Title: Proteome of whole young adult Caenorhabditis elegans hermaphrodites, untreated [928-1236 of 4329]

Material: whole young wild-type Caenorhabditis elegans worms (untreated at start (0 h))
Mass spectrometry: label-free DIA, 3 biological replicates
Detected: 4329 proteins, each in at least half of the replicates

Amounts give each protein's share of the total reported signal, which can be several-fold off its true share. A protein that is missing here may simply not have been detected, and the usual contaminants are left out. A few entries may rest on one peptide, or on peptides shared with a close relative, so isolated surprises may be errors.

Isocitrate dehydrogenase [NAD] subunit, mitochondrial (idhg-1): 0.017%
Thioredoxin-related transmembrane protein 1 (dpy-11): 0.017%
26S proteasome non-ATPase regulatory subunit 6 (rpn-7): 0.017%
Galectin (lec-10): 0.017%
Ubiquitin-like protein NEDD8 (ned-8): 0.017%
NLPC_P60 domain-containing protein (CELE_H03A11.2): 0.017%
RNA polymerase II transcription factor SIII p18 subunit (elb-1): 0.017%
Nuclear Pore complex Protein (npp-9): 0.017%
V-type proton ATPase 116 kDa subunit a 2 (vha-5): 0.017%
CYtochrome P450 family (cyp-37a1): 0.017%
Acyl carrier protein (spig-15): 0.017%
Ras-related protein rab-6.1 (rab-6.1): 0.017%
Putative RNA polymerase II transcriptional coactivator (T13F2.2): 0.017%
Laminin subunit beta-1 (lam-1): 0.017%
Chitin-binding type-2 domain-containing protein (C39D10.7): 0.017%
Alpha-carbonic anhydrase domain-containing protein (cah-4): 0.017%
LIM zinc-binding domain-containing protein (tag-273): 0.017%
LRRCT domain-containing protein (lron-7): 0.017%
Probable exosome complex exonuclease RRP44 (dis-3): 0.017%
Probable NADH dehydrogenase [ubiquinone] 1 beta subcomplex subunit 2, mitochondrial (ndub-2): 0.016%
Large ribosomal subunit protein eL42 (rpl-36A): 0.016%
Coatomer subunit beta (copb-1): 0.016%
Anamorsin homolog (T20B12.7): 0.016%
ATP-dependent RNA helicase laf-1 (laf-1): 0.016%
Uncharacterized protein C05D11.1 (C05D11.1): 0.016%
Histidine--tRNA ligase (hars-1): 0.016%
Probable 26S proteasome regulatory subunit 4 (rpt-2): 0.016%
Probable small nuclear ribonucleoprotein E (snr-6): 0.016%
NADH dehydrogenase [ubiquinone] 1 alpha subcomplex subunit 1 (ndua-1): 0.016%
Peptidase C1A papain C-terminal domain-containing protein (cpr-9): 0.016%
NADP-dependent oxidoreductase domain-containing protein (CELE_ZC443.1): 0.016%
Troponin I 3 (tni-3): 0.016%
Transthyretin-like family protein (ttr-14): 0.016%
F-actin-capping protein subunit beta (cap-2): 0.016%
Cuticle protein (CELE_E04F6.8): 0.016%
Protein transport protein Sec24C (sec-24.1): 0.016%
Probable prefoldin subunit 1 (pfd-1): 0.016%
RNA-binding protein RO60 (rop-1): 0.016%
Serine/threonine-protein phosphatase PP1-beta (gsp-2): 0.016%
Chromatin target of PRMT1 protein C-terminal domain-containing protein (aly-3): 0.016%
Serine or cysteine protease inhibitor (srp-7): 0.016%
Acetyl-coenzyme A synthetase (acs-19): 0.016%
Probable sodium/potassium-transporting ATPase subunit beta-3 (nkb-3): 0.016%
Intramembrane protease 2 (imp-2): 0.016%
Eukaryotic translation initiation factor 4E-2 (ife-2): 0.016%
Probable small nuclear ribonucleoprotein G (snr-7): 0.016%
DUF19 domain-containing protein (CELE_T19B10.2): 0.016%
Cohesin subunit scc-3 (scc-3): 0.016%
Putative pterin-4-alpha-carbinolamine dehydratase (pcbd-1): 0.016%
Histone H3 (his-2): 0.016%
Probable small nuclear ribonucleoprotein F (snr-5): 0.016%
Uncharacterized protein ZK512.7 (ZK512.7): 0.016%
Uncharacterized protein F13E6.1 (F13E6.1): 0.016%
Probable mitochondrial pyruvate carrier 2 (mpc-2): 0.016%
Probable glycerol-3-phosphate dehydrogenase, mitochondrial (gpdh-3): 0.016%
B0391.3: 0.016%
SHSP domain-containing protein (hsp-43): 0.016%
6-phosphofructo-2-kinase domain-containing protein (pfkb-1.1): 0.016%
Enoyl reductase (ER) domain-containing protein (CELE_ZK829.7): 0.016%
Signal peptidase complex catalytic subunit SEC11 (sec-11): 0.016%
Transthyretin-like family protein (ttr-48): 0.016%
G protein gamma domain-containing protein (gpc-2): 0.016%
long-chain-fatty-acid--CoA ligase (acs-4): 0.016%
Electron transfer flavoprotein-ubiquinone oxidoreductase, mitochondrial (let-721): 0.016%
3-hydroxyanthranilate 3,4-dioxygenase (haao-1): 0.016%
D-lactate dehydrogenase (cytochrome) (CELE_F32D8.12): 0.016%
Troponin C, isoform 2 (tnc-2): 0.016%
Kinetochore protein ndc-80 (ndc-80): 0.016%
Trans-sialidase (unc-44): 0.016%
Dienelactone hydrolase domain-containing protein (CELE_D1022.4): 0.016%
Peptidase S1 domain-containing protein (try-14): 0.016%
Cytidine deaminase (cdd-2): 0.016%
Probable arginine--tRNA ligase, cytoplasmic (rars-1): 0.016%
DUF19 domain-containing protein (CELE_Y57G11B.5): 0.016%
Actin-interacting protein 1 (unc-78): 0.015%
Heterogeneous nuclear ribonucleoprotein K homolog (hrpk-1): 0.015%
Guanine nucleotide-binding protein-like 3 homolog (nst-1): 0.015%
K Homology domain-containing protein (fubl-2): 0.015%
Glycine cleavage system H protein (gcsh-1): 0.015%
Cuticle collagen 19 (col-19): 0.015%
Guanine nucleotide-binding protein subunit beta-1 (gpb-1): 0.015%
Uncharacterized protein K02D10.4 (K02D10.4): 0.015%
Delta(9)-fatty-acid desaturase fat-7 (fat-7): 0.015%
Probable coatomer subunit gamma (copg-1): 0.015%
Cathepsin Z-1 (cpz-1): 0.015%
Ras-related protein Rab-2 (unc-108): 0.015%
icd-2: 0.015%
ABC transporter domain-containing protein (abcf-1): 0.015%
Hydroxysteroid dehydrogenase-like protein 2 (dhs-6): 0.015%
Muscle M-line assembly protein unc-89 (unc-89): 0.015%
Delta(3),Delta(2)-enoyl-CoA isomerase (ech-4): 0.015%
Succinate dehydrogenase cytochrome b560 subunit, mitochondrial (mev-1): 0.015%
Zinc finger CCCH domain-containing protein 15 homolog (F27D4.4): 0.015%
S-formylglutathione hydrolase (CELE_Y48G10A.1): 0.015%
Ubiquitin carboxyl-terminal hydrolase 7 (math-33): 0.015%
Protein F37C4.5 (CELE_ZK1055.7): 0.015%
Probable phosphomannomutase (F52B11.2): 0.015%
Probable NADH dehydrogenase [ubiquinone] iron-sulfur protein 6, mitochondrial (nduf-6): 0.015%
C-type LECtin (hrg-11.2): 0.015%
Long chain fatty acid elongase 1 (elo-1): 0.015%
GB1/RHD3-type G domain-containing protein (atln-1): 0.015%
Iron-binding zinc finger CDGSH type domain-containing protein (cisd-3.2): 0.015%
Actin (arp-1): 0.015%
EndoU domain-containing protein (endu-2): 0.015%
Uncharacterized protein (CELE_F52A8.1): 0.015%
RNA helicase (ddx-17): 0.015%
Kynurenine 3-monooxygenase (kmo-1): 0.015%
Casein kinase II subunit alpha (kin-3): 0.015%
Dynein light chain 1, cytoplasmic (dlc-1): 0.015%
Neuropeptide-Like Protein (nlp-24): 0.015%
Integrator complex subunit 7 (ints-7): 0.015%
MaoC-like domain-containing protein (maoc-1): 0.015%
Mitochondrial Ribosomal Protein, Large (mrpl-12): 0.015%
Iron-sulfur clusters transporter ABCB7, mitochondrial (abtm-1): 0.015%
SHSP domain-containing protein (hsp-17): 0.015%
Beta-lactamase-like protein 2 homolog (Y53F4B.39): 0.015%
Glucose-6-phosphate 1-dehydrogenase (gspd-1): 0.015%
Putative phospholipase B-like 3 (Y54F10AM.8): 0.015%
Probable delta-1-pyrroline-5-carboxylate synthase (alh-13): 0.014%
Glutathione-independent glyoxalase DJR-1.1 (djr-1.1): 0.014%
Long chain fatty acid elongase 2 (elo-2): 0.014%
Peroxisomal catalase 1 (ctl-2): 0.014%
ATPase asna-1 (asna-1): 0.014%
Probable prefoldin subunit 3 (pfd-3): 0.014%
Probable dynactin subunit 2 (dnc-2): 0.014%
dUTP diphosphatase (dut-1): 0.014%
Serine palmitoyltransferase 1 (sptl-1): 0.014%
Nucleolar protein 16 (CELE_F49E2.5): 0.014%
Carboxypeptidase (ctsa-2): 0.014%
FIP (Fungus-Induced Protein) Related (CELE_ZK813.3): 0.014%
RuvB-like 1 (ruvb-1): 0.014%
Uncharacterized protein R102.4 (R102.4): 0.014%
Proteasome subunit alpha type-2 (pas-2): 0.014%
Peptidyl-prolyl cis-trans isomerase (pinn-1): 0.014%
Aquaporin-9 (aqp-2): 0.014%
TransThyretin-Related family domain (ttr-24): 0.014%
Malic enzyme (men-1): 0.014%
Skp1-related protein (skr-2): 0.014%
Peptidase M16 N-terminal domain-containing protein (ucr-2.2): 0.014%
Probable protein phosphatase 2C T23F11.1 (ppm-2): 0.014%
Zinc finger protein ZPR1 homolog (W03F9.1): 0.014%
Acyl-coenzyme A oxidase acox-1.1 (acox-1.1): 0.014%
Conserved secreted protein (stha-3): 0.014%
Myosin-11 (nmy-1): 0.014%
MD-2-related lipid-recognition domain-containing protein (CELE_Y51F10.7): 0.014%
NADH dehydrogenase [ubiquinone] 1 alpha subcomplex subunit 13 (ndua-13): 0.014%
Probable Hsp90 co-chaperone cdc37 (cdc-37): 0.014%
ERGIC-53-like protein (ile-1): 0.014%
Protein dhs-3 (dhs-3): 0.014%
Small-subunit processome Utp12 domain-containing protein (CELE_T10B5.3): 0.014%
WD_REPEATS_REGION domain-containing protein (npp-23): 0.014%
cystathionine gamma-lyase (cth-1): 0.014%
Orotate phosphoribosyltransferase (R12E2.11): 0.014%
K Homology domain-containing protein (fubl-1): 0.014%
Alanine--glyoxylate aminotransferase 2, mitochondrial (CELE_T09B4.8): 0.014%
PDZ GRASP-type domain-containing protein (CELE_Y42H9AR.1): 0.014%
Transmembrane protein (CELE_W05F2.3): 0.014%
tat-4: 0.014%
10-formyltetrahydrofolate dehydrogenase (alh-3): 0.014%
Glutathione peroxidase (gpx-5): 0.014%
Regulator of chromosome condensation (ran-3): 0.014%
BIG2 domain-containing protein (npp-12): 0.014%
Globin-like protein (glb-1): 0.014%
fumarate reductase (NADH) (CELE_F48E8.3): 0.014%
DUF3810 domain-containing protein (C23H3.2): 0.014%
ATPase family AAA domain-containing protein 3 (atad-3): 0.014%
Translocon-associated protein subunit gamma (trap-3): 0.014%
GOLD domain-containing protein (tmed-4): 0.014%
Copine family protein 1 (cpna-1): 0.013%
UBC core domain-containing protein (ubc-20): 0.013%
Probable U2 small nuclear ribonucleoprotein A' (mog-2): 0.013%
Epidermal growth factor receptor pathway substrate 8 splice variant A (eps-8): 0.013%
Ubiquitin carboxyl-terminal hydrolase (usp-5): 0.013%
Dynein regulatory complex subunit 4 (CELE_Y18D10A.11): 0.013%
Probable phosphoserine aminotransferase (F26H9.5): 0.013%
Cathepsin B-like cysteine proteinase 5 (cpr-5): 0.013%
Dipeptidyl peptidase 3 (dpt-1): 0.013%
AT hook Transcription Factor family (attf-2): 0.013%
Fungal lipase-type domain-containing protein (CELE_T21H3.1): 0.013%
Protein Skeletor (CELE_F20D1.3): 0.013%
Probable glutaryl-CoA dehydrogenase, mitochondrial (F54D5.7): 0.013%
Gelsolin-like protein 1 (gsnl-1): 0.013%
Mesencephalic astrocyte-derived neurotrophic factor homolog (manf-1): 0.013%
26S proteasome non-ATPase regulatory subunit 4 (rpn-10): 0.013%
Calcium-transporting ATPase (mca-3): 0.013%
MICOS complex subunit Mic10 (F54A3.5): 0.013%
Charged multivesicular body protein 4b (vps-32.1): 0.013%
Laminin-like protein lam-2 (lam-2): 0.013%
Fatty acid-binding protein homolog 7 (lbp-7): 0.013%
tRNA (guanine-N(7)-)-methyltransferase non-catalytic subunit (wdr-4): 0.013%
MICOS complex subunit MIC60-1 (immt-1): 0.013%
acylaminoacyl-peptidase (dpf-5): 0.013%
NOmpA Homolog (Drosophila nompA: no mechanoreceptor potential A) (noah-1): 0.013%
Guanine nucleotide-binding protein G(o) subunit alpha (goa-1): 0.013%
Ammonium transporter AmtB-like domain-containing protein (rhr-1): 0.013%
Bifunctional L-3-cyanoalanine synthase/cysteine synthase (cysl-2): 0.013%
Serine/threonine-protein phosphatase Pgam5, mitochondrial (pgam-5): 0.013%
Splicing factor U2AF 65 kDa subunit (uaf-1): 0.013%
Calponin-homology (CH) domain-containing protein (cpt-2): 0.013%
ABC transporter domain-containing protein (abcf-2): 0.013%
Probable coatomer subunit delta (copd-1): 0.013%
SUI1 domain-containing protein (eif-1): 0.013%
3-hydroxyacyl-CoA dehydrogenase (hacd-1): 0.013%
Amiloride-sensitive sodium channel (del-6): 0.013%
PDZ and LIM domain protein Zasp (alp-1): 0.013%
Transthyretin-like family protein (ttr-59): 0.013%
DUF19 domain-containing protein (CELE_F53H4.2): 0.013%
Elongation factor G, mitochondrial (gfm-1): 0.013%
ABC transporter, class E (abce-1): 0.013%
Enhancer of rudimentary homolog 2 (erh-2): 0.013%
Neuropeptide-like peptide 36 (nlp-36): 0.012%
Thioredoxin domain-containing protein (txdc-12.2): 0.012%
Transthyretin-like family protein (ttr-54): 0.012%
Putative 6-phosphogluconolactonase (Y57G11C.3): 0.012%
Thioredoxin domain-containing protein (erp-44.1): 0.012%
Acidic leucine-rich nuclear phosphoprotein 32-related protein 1 (F33H2.3): 0.012%
Serine carboxypeptidase ctsa-3.1 (ctsa-3.1): 0.012%
Regulator of microtubule dynamics protein 1 (rmd-1): 0.012%
Cullin-associated NEDD8-dissociated protein 1 (cand-1): 0.012%
DUF4440 domain-containing protein (CELE_R102.2): 0.012%
Mammalian cell Death Associated Protein related (dap-1): 0.012%
Signal peptidase complex subunit 3 (spcs-3): 0.012%
NADH dehydrogenase [ubiquinone] 1 beta subcomplex subunit 4 (nuo-6): 0.012%
Coronin-7 (pod-1): 0.012%
Ras-like GTP-binding protein rhoA (rho-1): 0.012%
Zinc finger protein mex-5 (mex-5): 0.012%
UDP-glucuronosyltransferase (ugt-22): 0.012%
Deltamethrin resistance protein prag01 domain-containing protein (CELE_F23H11.5): 0.012%
BAG family molecular chaperone regulator 1 (bag-1): 0.012%
NADH dehydrogenase [ubiquinone] 1 subunit C2 (nduc-2): 0.012%
C-CAP/cofactor C-like domain-containing protein (cas-1): 0.012%
Uncharacterized protein C44B7.5 (C44B7.5): 0.012%
UDP-glucuronosyltransferase (ugt-62): 0.012%
K Homology domain-containing protein (nova-1): 0.012%
EGF-like domain-containing protein (rme-2): 0.012%
Receptor expression-enhancing protein (yop-1): 0.012%
Ion transport domain-containing protein (ocr-3): 0.012%
NADH dehydrogenase [ubiquinone] iron-sulfur protein 5 (nduf-5): 0.012%
Tyrosine--tRNA ligase (yars-1): 0.012%
Probable coatomer subunit zeta (copz-1): 0.012%
Nucleoside hydrolase (Y43F8C.13): 0.012%
Uridine 5'-monophosphate synthase (umps-1): 0.012%
Integrin beta pat-3 (pat-3): 0.012%
Cytotoxic granule-associated RNA binding protein tiar-1 (tiar-1): 0.012%
Perilipin-1 homolog (plin-1): 0.012%
Probable splicing factor, arginine/serine-rich 5 (rsp-5): 0.012%
Ig-like domain-containing protein (zig-11): 0.012%
Thioredoxin domain-containing protein (prdx-6): 0.012%
Pyruvate kinase (pyk-2): 0.012%
Cuticle collagen 38 (col-38): 0.012%
Ubiquitin-fold modifier 1 (ufm-1): 0.012%
Pre-mRNA-processing factor 19 (prp-19): 0.012%
Ubiquitin carboxyl-terminal hydrolase (usp-4): 0.012%
Translation initiation factor eIF2B subunit alpha (ZK1098.4): 0.012%
Serine/threonine-protein phosphatase 5 (pph-5): 0.012%
Tripeptidyl-peptidase 2 (tpp-2): 0.012%
Zinc finger protein ztf-7 (ztf-7): 0.012%
Mitochondrial import receptor subunit TOM40 homolog (tomm-40): 0.012%
Probable splicing factor, arginine/serine-rich 4 (rsp-4): 0.012%
Delta(9)-fatty-acid desaturase fat-6 (fat-6): 0.012%
Ras-associating domain-containing protein (lin-33): 0.012%
WD_REPEATS_REGION domain-containing protein (pwp-1): 0.012%
Proteoglycan 4 (CELE_ZC449.5): 0.012%
Eukaryotic translation initiation factor 2A (eif-2A): 0.012%
Probable prefoldin subunit 4 (pfd-4): 0.012%
NUCleoBindin homolog (nucb-1): 0.012%
Kinesin light chain (klc-2): 0.012%
Thioredoxin-like protein (txl-1): 0.012%
Emerin homolog 1 (emr-1): 0.012%
K+/Cl-Cotransporter (kcc-1): 0.011%
Actin-related protein 2 (arx-2): 0.011%
Cysteine synthase 1 (cysl-1): 0.011%
Myosin-11 (nmy-2): 0.011%
Nicotinic receptor-associated protein 4 (nra-4): 0.011%
Ribonucleoside-diphosphate reductase small chain (rnr-2): 0.011%
NADH dehydrogenase [ubiquinone] 1 beta subcomplex subunit 3 (ndub-3): 0.011%
Dolichyl-diphosphooligosaccharide--protein glycosyltransferase subunit stt-3 (stt-3): 0.011%
GOLD domain-containing protein (tmed-10): 0.011%
UBX domain-containing protein 2 (ubxn-2): 0.011%
Antitoxin (tpan-1): 0.011%
FACT complex subunit SSRP1-A (hmg-4): 0.011%
Tubulin beta chain (tbb-1): 0.011%
Notch ligand osm-11 (osm-11): 0.011%
Probable NADH dehydrogenase [ubiquinone] iron-sulfur protein 8, mitochondrial (ndus-8): 0.011%
EF-hand domain-containing protein (mlc-7): 0.011%
TransThyretin-Related family domain (CELE_F17E9.4): 0.011%
MPN domain-containing protein (CELE_F25H2.4): 0.011%
Calpain clp-1 (clp-1): 0.011%
Microtubule-associated protein futsch (maph-1.2): 0.011%
Glutathione S-transferase P 10 (gst-10): 0.011%
NADH:flavin oxidoreductase/NADH oxidase N-terminal domain-containing protein (CELE_F17A9.4): 0.011%
AMP deaminase (ampd-1): 0.011%
Eukaryotic translation initiation factor 2 subunit 2 (eif-2beta): 0.011%
Probable small nuclear ribonucleoprotein Sm D2 (snr-4): 0.011%
ABC transporter domain-containing protein (abcf-3): 0.011%
Nose resistant to fluoxetine protein 5 (nrf-5): 0.011%
V-type proton ATPase 116 kDa subunit a 3 (vha-6): 0.011%
Peptidase M16 N-terminal domain-containing protein (ucr-2.3): 0.011%
Piwi domain-containing protein (ppw-2): 0.011%
Large ribosomal subunit protein mL40 (mrpl-40): 0.011%
Ig-like domain-containing protein (oig-2): 0.011%
Eukaryotic translation initiation factor 5B (iffb-1): 0.011%
Alanine--glyoxylate aminotransferase (agxt-1): 0.011%
Transmembrane protein (msa-1): 0.011%
Kynurenine--oxoglutarate transaminase (nkat-3): 0.011%
Probable phospholipid-transporting ATPase tat-5 (tat-5): 0.011%
LiPid Depleted (lpd-9): 0.011%
Elongation factor Ts, mitochondrial (tsfm-1): 0.011%
Carboxylesterase type B domain-containing protein (cest-25): 0.011%